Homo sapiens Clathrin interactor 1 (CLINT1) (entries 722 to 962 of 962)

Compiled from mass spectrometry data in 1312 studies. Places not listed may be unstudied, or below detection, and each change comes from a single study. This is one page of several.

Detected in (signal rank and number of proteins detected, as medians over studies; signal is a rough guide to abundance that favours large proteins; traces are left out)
* soleus muscle | no. 1900 of 3600 (1 study)
* imBMEP-A cells | no. 1900 of 3500 (1 study)
* glioblastoma tumor | no. 1800 of 3100 (1 study)
* iPSC-derived endothelial cells | no. 2700 of 6700 (1 study)
* visceral adipose tissue | no. 1600 of 2500 (1 study)
* prostate tumor orthograft (Homo sapiens with Mus musculus) | no. 1800 of 3100 (1 study)
* premotor cortex | no. 2000 of 3700 (1 study)
* Huh-7 Lunet cells | no. 1700 of 2700 (1 study)
* muscle-tendon tissue | no. 1800 of 3000 (1 study)
* H1792 cells | no. 1800 of 2900 (1 study)
* monocytes (Homo sapiens with Zika virus) | no. 1800 of 2800 (1 study)
* SeAx cells | no. 2000 of 3500 (1 study)
* SCC-25 cells | no. 1900 of 3300 (1 study)
* cultured adipocytes | no. 2600 of 6000 (1 study)
* high-grade glioma | no. 2300 of 4600 (1 study)
* femoral artery | no. 2100 of 3600 (1 study)
* myocardium | no. 2700 of 6000 (1 study)
* adrenal medulla | no. 1700 of 2400 (1 study)
* skeletal muscle | no. 1900 of 3200 (3 studies, 1500 to 2100)
* olfactory bulb | no. 2000 of 3300 (1 study)
* heart | no. 2300 of 4200 (1 study)
* MUTZ-3 cells | no. 2300 of 4200 (1 study)
* HSMM-C3 cells | no. 2200 of 4100 (1 study)
* neural stem cell spheroids | no. 1800 of 2600 (1 study)
* HSC-6 cells | no. 2000 of 3200 (1 study)
* SF188 cells | no. 1900 of 2800 (1 study)
* placental villi | no. 2000 of 3200 (1 study)
* hippocampus | no. 2300 of 4200 (3 studies, 2000 to 2800)
* motor cortex | no. 2000 of 3000 (1 study)
* white matter | no. 2600 of 5200 (2 studies, 2300 to 2800)
* frontal lobe | no. 2000 of 3000 (1 study)
* IMR-32 cells | no. 2100 of 3200 (1 study)
* cerebellum | no. 2300 of 3700 (2 studies, 2100 to 2500)
* anterior lens capsule | no. 2800 of 5500 (1 study)
* sensorimotor cortex | no. 2200 of 3200 (1 study)
* rectal cancer | no. 2400 of 4000 (1 study)
* breast | no. 3100 of 6600 (2 studies, 1100 to 5100)
* iPSC-derived dopaminergic neurons | no. 3600 of 8800 (1 study)
* patient-derived glioblastoma cells | no. 2500 of 4100 (1 study)
* brain organoids (Homo sapiens with Oropouche virus) | no. 2800 of 5200 (1 study)
* HEK293A cells | no. 2600 of 4400 (1 study)
* nasal mucosa | no. 2500 of 4000 (1 study)
* carotid atherosclerotic plaque | no. 2600 of 4400 (1 study)
* HD-MB03 cells | no. 2600 of 4300 (2 studies, 2400 to 2800)
* substantia nigra | no. 2900 of 5200 (1 study)
* cardiac organoids | no. 2900 of 5200 (2 studies, 2200 to 3600)
* diffuse intrinsic pontine glioma cells | no. 2500 of 3800 (1 study)
* right atrial appendage | no. 2600 of 3900 (1 study)
* choroid plexus organoids | no. 3400 of 6300 (1 study)
* RH36 cells | no. 2800 of 4300 (1 study)
* interventricular septum | no. 3200 of 5400 (1 study)
* iPSC-derived cardioids | no. 3000 of 4600 (1 study)
* MDA-MB-231-LM2 cells | no. 3400 of 5600 (1 study)
* thoracic aorta | no. 3800 of 6800 (1 study)
* sperm | no. 3900 of 6800 (2 studies, 3000 to 4800)

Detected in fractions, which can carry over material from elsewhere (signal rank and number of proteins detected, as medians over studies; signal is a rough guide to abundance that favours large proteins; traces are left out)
* rhabdomyosarcoma cells, membranes | no. 110 of 4500 (1 study)
* HEK293 cells, polysome fractions 11-20 | no. 97 of 2300 (1 study)
* THP-1 macrophages, lipid droplets | no. 100 of 1600 (1 study)
* MRC-5 cells, membranes | no. 170 of 2800 (1 study)
* HEK293 cells, polysome fractions 9-10 | no. 170 of 2900 (1 study)
* K562 cells, lysosomal insoluble fraction | no. 240 of 3600 (1 study)
* K562 cells, lysosomes | no. 260 of 3700 (1 study)
* HEK293T cells, REEP5-positive ER membrane vesicles | no. 260 of 3700 (1 study)
* blood plasma, extracellular vesicles | no. 220 of 2500 (3 studies, 75 to 350)
* myoblasts, membranes | no. 260 of 3000 (1 study)
* HEK293T cells, microsomes | no. 390 of 6400 (1 study)
* Huh7 cells, cytoplasm | no. 430 of 5700 (1 study)
* K562 cells, NP-40-soluble fraction | no. 420 of 5400 (1 study)
* H1299 cells, nuclear inclusions | no. 430 of 3300 (1 study)
* MDS-L cells, nucleus | no. 380 of 2400 (1 study)
* stomach, ultrafiltrate below 10 kDa | no. 320 of 1700 (1 study)
* ARPE-19 cells, early endosomes | no. 420 of 2600 (1 study)
* U2OS cells, microtubule-enriched residue | no. 460 of 2800 (1 study)
* KE-37 cells, centrosomes | no. 490 of 3000 (1 study)
* Huh7 cells, polysomes | no. 310 of 1100 (1 study)
* appendix, lysosome-enriched fraction | no. 430 of 2100 (1 study)
* IMR-5 cells, plasma membrane | no. 640 of 4500 (1 study)
* platelets, secretome | no. 420 of 1900 (1 study)
* OVCAR-8 cells, cell surface | no. 360 of 1300 (1 study)
* liver, microsomes | no. 620 of 3800 (1 study)
* HL-60 cells, SMA-resistant membranes | no. 370 of 1400 (1 study)
* HEK293T cells, extracellular vesicles | no. 660 of 4200 (1 study)
* HBEC34-KT cells, culture medium | no. 730 of 5000 (1 study)
* HCT116 cells, membranes | no. 640 of 3800 (1 study)
* Caco-2 cells, membranes | no. 540 of 2600 (1 study)
* PC-3 cells, membranes | no. 730 of 4600 (1 study)
* HEK293T cells, gel filtration complex fractions | no. 440 of 1500 (1 study)
* BJ fibroblasts, protein aggregates | no. 440 of 1500 (1 study)
* HEK293 cells, mitochondria | no. 950 of 7000 (2 studies, 780 to 1100)
* adipocytes, mitochondria | no. 520 of 2000 (1 study)
* HEK293F cells, cytosol | no. 640 of 2900 (1 study)
* 3D bone model, culture medium | no. 570 of 2300 (1 study)
* NBL-S cells, plasma membrane | no. 840 of 4800 (1 study)
* RPMI 8226 cells, cell surface | no. 520 of 1700 (1 study)
* ARPE-19 cells, late endosomes | no. 630 of 2400 (1 study)
* NLF cells, plasma membrane | no. 860 of 4300 (1 study)
* BEAS-2B cells, nucleus | no. 800 of 3600 (1 study)
* A549 cells, early endosomes (Homo sapiens with Influenza A virus) | no. 1100 of 7400 (1 study)
* A549 cells, late endosomes (Homo sapiens with Influenza A virus) | no. 1200 of 7200 (1 study)
* Expi293F cells, extracellular vesicles | no. 760 of 2900 (1 study)
* BEAS-2B cells, cytoplasm | no. 880 of 3800 (1 study)
* IMR-90 cells, soluble fraction | no. 1200 of 7100 (1 study)
* colorectal cancer organoids, culture medium | no. 890 of 3700 (1 study)
* NCCIT cells, membranes | no. 860 of 3400 (1 study)
* SH-SY5Y cells, plasma membrane | no. 1000 of 4600 (1 study)
* neuroblastoma xenograft, plasma membrane | no. 1000 of 4300 (1 study)
* angular gyrus, sarkosyl-insoluble fraction | no. 1000 of 4000 (1 study)
* retinal pigment epithelium, mitochondria-enriched fraction | no. 1000 of 4100 (1 study)
* Jurkat cells, extracellular vesicles | no. 1200 of 4600 (1 study)
* naive pluripotent stem cells, chromatin | no. 1300 of 5600 (1 study)
* nasal epithelial cells, mucus | no. 1100 of 4000 (1 study)
* fibroblasts, organelles (Homo sapiens with Murine respirovirus) | no. 1400 of 6700 (1 study)
* SK-N-BE(2)-C cells, plasma membrane | no. 1200 of 4900 (1 study)
* fibroblasts, organelles | no. 1500 of 6700 (1 study)
* BLaER1 cells, chromatin | no. 1200 of 4800 (1 study)
* fibroblasts, cytosol | no. 1400 of 6100 (1 study)
* MDA-MB-231 cells, membranes | no. 1200 of 4300 (1 study)
* fibroblasts, cytosol (Homo sapiens with Murine respirovirus) | no. 1400 of 5900 (1 study)
* cerebral cortex, synaptoneurosomes | no. 1400 of 5400 (1 study)
* HEK293 cells, nucleoplasm | no. 1200 of 4000 (1 study)
* kidney organoids, cellular fraction | no. 1200 of 4100 (1 study)
* hippocampus, lysis buffer extract | no. 1300 of 4300 (1 study)
* engineered vascular tissue, soluble extract | no. 1800 of 8100 (1 study)
* IMR-90 cells, insoluble fraction | no. 1800 of 7300 (1 study)
* HEK293F cells, cytoplasm | no. 1600 of 5700 (1 study)
* cerebral cortex, microvessels | no. 1700 of 6100 (1 study)
* LAPC-4 cells, extracellular vesicles | no. 1700 of 5600 (1 study)

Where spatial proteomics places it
* lysosome (UniProt gives cytoplasm and perinuclear region) | HFFF2 cells
* plasma membrane (UniProt gives cytoplasm and perinuclear region) | fibroblasts
* endoplasmic reticulum/sarcoplasmic reticulum (UniProt gives cytoplasm and perinuclear region) | iPSC-CMs

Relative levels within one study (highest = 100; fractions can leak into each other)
* HT-29 cells 100, RKO cells 72, induced pluripotent stem cells 56
* UT-7 cells 100, OCI-AML3 cells 91, OCI-AML5 cells 71, EOL-1 cells 69, down to HL-60 cells 28
* TT cells 100, SU.86.86 cells 69, COR-L24 cells 59, KYSE-270 cells 23
* fractions of trophectoderm stem cells: whole 100, nanovesicles 37
* SNU-387 cells 100, PLC/PRF/5 cells 80, SNU-182 cells 73, Huh7 cells 70, down to HepG2 cells 47
* SNU-387 cells 100, PLC/PRF/5 cells 81, SNU-182 cells 74, Huh7 cells 71, down to HepG2 cells 48
* PANC-1 cells 100, PANC-1 and stellate cell co-culture 90
* fractions of neural stem cells: cytosol 100, whole 88, nucleus 49
* fractions of HEK293T cells: REEP5-positive ER membrane vesicles 100, microsomes 59, whole 18
* fractions of HEK293T cells: microsomes 100, SEC61b-positive ER membrane vesicles 89, whole 24
* fractions of MDA-MB-231 cells: large extracellular vesicles 100, blebbisomes 38, small extracellular vesicles 34, motile vesicles 25

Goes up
* surgically resected breast tissue from patients with triple-negative breast cancer; triple-negative breast tumor vs matched adjacent non-tumor tissue: 1.6x (n=9)
* esophageal epithelial biopsies from adults; eosinophilic esophagitis vs healthy control: 1.7x (n=10)
* microdissected parenchymal regions of pancreas from pancreatic ductal adenocarcinoma patients; neoplastic parenchyma vs histologically healthy acinar parenchyma: 1.6x (n=9)
* urea-soluble insoluble fraction of human HEK293 cells transfected with huntingtin exon 1 constructs; Httex1 72Q vs Httex1 16Q: 1100x (n=3)
* urea-soluble insoluble fraction of human HEK293 cells transfected with huntingtin exon 1 constructs; Httex1 72Q-GFP vs GFP alone: 690x (n=3)
* mitochondria isolated from human HEK293 cells; MG132 vs untreated, in wild type: 1.8x (n=3)
* human induced pluripotent stem cells differentiated into keratinocytes in culture; day 17 of differentiation vs day 0: 1.6x (n=5)
* macrophages differentiated from human induced pluripotent stem cells; IFNγ plus LPS (48 h) vs untreated: 1.7x (n=3)
* human Ff-I01 iPSCs differentiated into hepatocyte-like cells in 2D culture; day 21 of differentiation vs day 0 iPSCs: 1.4x (n=3)
* human jejunal enteroids derived from adult stem cells; apical-out suspension culture vs Matrigel culture, both in differentiation medium for 6 days: 1.6x (n=4)
* human K029A melanoma cells; chronic BRAF-inhibitor resistant vs parental, both DMSO-treated: 1.6x (n=3)
* human LNCaP cells grown in charcoal-stripped serum medium; 10 nM R1881 vs ethanol vehicle: 1.6x (n=3)
* membrane proteins from human lung adenocarcinoma cell lines; CL1-5 cell line vs CL1-0 cell line: 2x (n=3)
* human MCF10A cells; TGF-β1 (10 days) vs untreated: 1.4x (n=2)
* pancreatic cells differentiated in vitro from human embryonic stem cell line HUES8; day 59 duct-like organoids vs day 13 pancreatic progenitors: 1.6x (n=3)
* single human PC3 prostate cancer cells; cisplatin-induced drug-resistant cells vs parental: 2x (n=72)

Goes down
* primary B cells isolated from human peripheral blood and cultured; EBV infection (7 days) vs uninfected: 1.4x (n=3)
* primary B cells isolated from human peripheral blood and cultured; EBV infection (14 days) vs uninfected: 1.5x (n=3)
* primary B cells isolated from human peripheral blood and cultured; EBV infection (28 days) vs uninfected: 1.7x (n=3)
* human bone marrow-derived mesenchymal stromal cells expanded in culture; adipogenic differentiation (14 days) vs undifferentiated: 2.1x (n=5)
* 10-week cortical organoids differentiated from human induced pluripotent stem cells vs human induced pluripotent stem cells (UCLiOO017-A-1 line); cortical organoids (IDMA medium) vs undifferentiated iPSCs: 2.2x (n=3)
* 10-week cortical organoids differentiated from human induced pluripotent stem cells vs human induced pluripotent stem cells (UCLiOO017-A-1 line); cortical organoids (BrainPhys medium) vs undifferentiated iPSCs: 3.2x (n=3)
* lysosomes purified from human HEK293T cells; LYSET knockout vs wild type: 1.8x (n=3)
* human hiPSC-derived Ngn2-induced neurons vs human hiPSCs; Ngn2-induced neurons (18 days) vs hiPSCs: 2x (n=2)
* H9 human embryonic stem cells differentiating into induced neurons by NGN2 induction; day 6 vs day 0 of neuronal differentiation: 1.4x (n=2)
* H9 human embryonic stem cells differentiating into induced neurons by NGN2 induction; day 8 vs day 0 of neuronal differentiation: 1.3x (n=2)
* H9 human embryonic stem cells differentiating into induced neurons by NGN2 induction; day 10 vs day 0 of neuronal differentiation: 1.4x (n=2)
* H9 human embryonic stem cells differentiating into induced neurons by NGN2 induction; day 12 vs day 0 of neuronal differentiation: 1.5x (n=2)
* human iPSC-derived NGN2-induced glial-free excitatory neurons (igNeurons) differentiated from iPSCs; 9 days of differentiation vs undifferentiated iPSCs: 1.9x (n=3)
* human iPSC-derived NGN2-induced glial-free excitatory neurons (igNeurons) differentiated from iPSCs; day 40 neurons vs undifferentiated iPSCs: 2x (n=3)
* human iPSC-derived cells carrying doxycycline-inducible NGN2, cultured feeder-free; day 7 of neuronal induction vs undifferentiated iPSCs: 2.2x (n=3)
* human iPSC-derived cells carrying doxycycline-inducible NGN2, cultured feeder-free; day 14 of neuronal induction vs undifferentiated iPSCs: 2.6x (n=3)
* human iPSC-derived cardiomyocytes; day 60 vs day 5 of maturation, wild type: 4.4x (n=3)
* human iPSC-derived cardiomyocytes; day 60 vs day 5 of maturation, cTnC D65A mutant: 3.3x (n=3)
* human KOLF2.1J iPSCs differentiated into neurons in culture; day 3 of neuronal differentiation vs undifferentiated iPSCs: 1.7x (n=5)
* human KOLF2.1J iPSCs differentiated into neurons in culture; day 7 of neuronal differentiation vs undifferentiated iPSCs: 2.7x (n=5)
* human KOLF2.1J iPSCs differentiated into neurons in culture; day 10 of neuronal differentiation vs undifferentiated iPSCs: 2.8x (n=5)
* human KOLF2.1J iPSCs differentiated into neurons in culture; day 14 of neuronal differentiation vs undifferentiated iPSCs: 3.4x (n=5); this study has 2 more such comparisons
* human NGN3-inducible iPSC-derived neurons (NGN3m line) differentiated in culture; day 5 vs day 0 of doxycycline-induced NGN3 differentiation: 2.2x (n=3)
* human NGN3-inducible iPSC-derived neurons (NGN3m line) differentiated in culture; day 5 vs day 3 of doxycycline-induced NGN3 differentiation: 2.1x (n=3)
* human Ff-I01 iPSCs differentiated into hepatocyte-like cells in 2D culture; day 7 of differentiation vs day 0 iPSCs: 1.6x (n=3)
* lysosomes isolated by Lyso-IP from human K562 CRISPRi cells (total lysosomal extract); ATP6V1E1 knockdown vs non-targeting control: 1.5x (n=3)
* kidney organoids differentiated from human induced pluripotent stem cells; day 34 vs day 22 of differentiation: 1.6x (n=3)
* fresh-frozen tumour tissue from patients with liver or bile duct cancers; hepatocellular carcinoma vs intrahepatic cholangiocarcinoma on normal liver: 1.6x (n=6)
* early-stage non-small cell lung cancer tumours; large cell neuroendocrine carcinoma vs adenocarcinoma: 1.3x (n=10)
* immortalized human skeletal muscle cells (7304.1 line) in differentiation medium; USP18 knockdown vs control siRNA, both in differentiation medium: 1.7x (n=3)
* 3D neural stem cell spheroids derived from human SBAD2 iPSCs by neural induction vs human SBAD2 induced pluripotent stem cells; day 21 neural stem cells vs day 0 iPSCs: 1.6x (n=5)
* formalin-fixed paraffin-embedded pancreas tissue from people; pancreatoblastoma vs normal: 1.8x (n=9)
* human ReNcell neural stem cells differentiated into neurons; day 3 vs day 0 of neuronal induction, 2D culture: 1.4x (n=2)
* human ReNcell neural stem cells differentiated into neurons; day 8 vs day 0 of neuronal induction, 3D culture: 1.5x (n=2)
* human ReNcell neural stem cells differentiated into neurons; day 18 vs day 0 of neuronal induction, 3D culture: 2.3x (n=2)
* in vitro stimulated primary human T cells; chronic vs acute stimulation at day 8: 1.5x (n=3)
* human THP-1 cells; Semliki Forest virus infection vs mock: 1.9x (n=4)
* PMA-differentiated human THP-1 macrophages; MVA infection (12 h) vs mock-infected (12 h): 1.3x (n=2)
* PMA-differentiated human THP-1 macrophages; MVA infection with cytosine arabinoside (12 h) vs mock-infected (12 h): 1.3x (n=2)
* PMA-differentiated human THP-1 macrophages vs human THP-1 cells; PMA-differentiated M0 macrophages vs undifferentiated THP-1 monocytes: 1.9x (n=3)
* chromatin fraction of human U2OS cells; H2O2 (60 min) vs untreated: 1.6x (n=4)
* human U937 promonocytic cells; DON plus prostratin vs untreated: 1.3x (n=3)

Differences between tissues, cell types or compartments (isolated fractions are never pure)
* Homo sapiens CD4+ T cells; membrane/organelle fraction vs cytosol, resting cells: 1.6x higher (n=3)
* laser-capture microdissected formalin-fixed lung tissue from humans; fibroblastic foci vs IPF alveoli: 4.4x higher (n=12)
* Homo sapiens foreskin fibroblasts; nuclear vs cytoplasmic fraction, mock-infected: 1.5x higher (n=3)
* Homo sapiens; HCT116 vs HCT15 cells, both with BSA vehicle: 1.7x higher (n=6)
* human HEK293T cells expressing cleavable epitope-tagged REEP5; microsomes vs cell lysate: 3.3x higher (n=3)
* human HEK293T cells expressing cleavable epitope-tagged SEC61b; microsomes vs cell lysate: 3.2x higher (n=3)
* Homo sapiens; HT-29 cells vs iPSCs: 1.7x higher (n=3)
* human neural stem cells; nucleus vs whole cell input: 1.7x lower (n=4)
* human neural stem cells; nucleus vs cytosol: 2x lower (n=4)
* Homo sapiens; stroma vs tumor epithelium: 2.7x lower (n=15)
* Homo sapiens trophectoderm stem cells; extruded nanovesicles vs whole cell lysate: 2.7x lower (n=5)
* Homo sapiens trophectoderm stem cells; extracellular vesicles vs whole cell lysate: 2.4x lower (n=6)

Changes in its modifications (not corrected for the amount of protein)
* K192 ubiquitylation (GlyGly on lysine) (Q14677): left atrial appendage tissue of patients undergoing cardiac valve surgery; atrial fibrillation vs sinus rhythm: 1.5x higher (n=3)
* K625 ubiquitylation (GlyGly on lysine) (Q14677): left atrial appendage tissue of patients undergoing cardiac valve surgery; atrial fibrillation vs sinus rhythm: 2.2x higher (n=3)
* S166 phosphorylation (Q14677): washed blood platelets from healthy adult volunteers; CRP-XL (10 µg/ml, 5 min) vs resting: 2.4x higher (n=5)
* S182 phosphorylation (Q14677): human BL-2 Burkitt lymphoma cells; 30 min anti-IgM stimulation vs unstimulated, both with DMSO solvent: 1.9x higher (n=2)
* S210 phosphorylation (Q14677): human cardiac myocytes (HCM) in culture; 10% serum (10 min) vs untreated: 2.3x higher (n=4)
* S227 phosphorylation (Q14677): human MIA PaCa-2 pancreatic cancer cells; MRTX1257 (24 h) vs DMSO: 2x higher (n=4)
* S227 phosphorylation (Q14677): human pluripotent stem cells differentiating into cerebral organoids; 8 days vs 0 min of differentiation: 1.4x lower (n=4)
* S232 phosphorylation (Q14677): human retinal pigment epithelial cells; USP7 inhibitor (2 h) vs untreated: 1.9x lower (n=3)
* S232 phosphorylation (Q14677): human retinal pigment epithelial cells; USP7 inhibitor (4 h) vs untreated: 2.5x lower (n=2)
* S232 phosphorylation (Q14677): human retinal pigment epithelial cells; okadaic acid vs untreated: 1.5x lower (n=3)
* S299 phosphorylation (Q14677): human A549-ACE2 cells; SARS-CoV-2 infection (24 h) vs mock: 1.9x higher (n=3)
* S299 phosphorylation (Q14677): human HCT116 cells; Salmonella infection (2 h) vs uninfected: 1.6x higher (n=3)
* S299 phosphorylation (Q14677): human foreskin fibroblast HFF-1 cells; monkeypox virus infection (24 h) vs mock: 1.6x higher (n=5)
* S299 phosphorylation (Q14677): human HMEC-1 microvascular endothelial cells; calcium ionophore-derived EVs (30 min) vs PBS: 1.6x lower (n=3)
* S299 phosphorylation (Q14677): human OVCAR5 ovarian cancer cells; cisplatin for 24 h vs untreated, V5-CT45 cells: 1.9x higher (n=4)
* S299 phosphorylation (Q14677): human pancreatic islets from an organ donor; GLP-1 (100 nM) vs buffer with 10 mM glucose: 2.2x lower (n=4)
* S299 phosphorylation (Q14677): human SW-480 colorectal adenocarcinoma cells; LB-100 (4 µM, 12 h) vs untreated: 2.4x higher (n=4)
* S299 phosphorylation (Q14677): CMAS knockout THP-1 macrophages stimulated with LPS; lipid-tethered Siglec-9 glycopolypeptide vs vehicle, both with LPS for 5 min: 1.3x higher (n=3)
* S312 phosphorylation (Q14677): human iPSC-derived alveolar epithelial type 2 cells carrying doxycycline-inducible KRAS G12D; doxycycline-induced KRAS G12D vs vehicle: 1.3x higher (n=4)
* S319 phosphorylation (Q14677): human PANC-1 pancreatic carcinoma cells; vvDD-IL2 vaccinia virus infection vs mock: 1.4x higher (n=4)
* S485 phosphorylation (Q14677): human ML-1 cells; 10% serum (10 min) vs untreated: 31x lower (n=4)
* S624 phosphorylation (Q14677): human PANC-1 pancreatic carcinoma cells; vvDD-IL2 vaccinia virus infection vs mock: 2.8x higher (n=4)
* T284 phosphorylation (Q14677): human BT-474 cells; 10% serum (10 min) vs untreated: 2.6x lower (n=4)
* T284 phosphorylation (Q14677): human ML-1 cells; 10% serum (10 min) vs untreated: 2.5x lower (n=4)
* T294 phosphorylation (Q14677): human cardiac myocytes (HCM) in culture; 10% serum (10 min) vs untreated: 3.9x lower (n=4)
* T294 phosphorylation (Q14677): human DLD-1 cells; 10% serum (10 min) vs untreated: 4.3x lower (n=4)
* T308 phosphorylation (Q14677): human retinal pigment epithelial cells; okadaic acid vs untreated: 2.2x higher (n=3)
* T308 phosphorylation (Q14677): human pluripotent stem cells differentiating into cerebral organoids; 4 days vs 0 min of differentiation: 1.4x lower (n=4)
* T308 phosphorylation (Q14677): human pluripotent stem cells differentiating into cerebral organoids; 8 days vs 0 min of differentiation: 1.5x lower (n=4)
* T308 phosphorylation (Q14677): human SW-480 colorectal adenocarcinoma cells; LB-100 (4 µM, 12 h) vs untreated: 2.5x higher (n=4)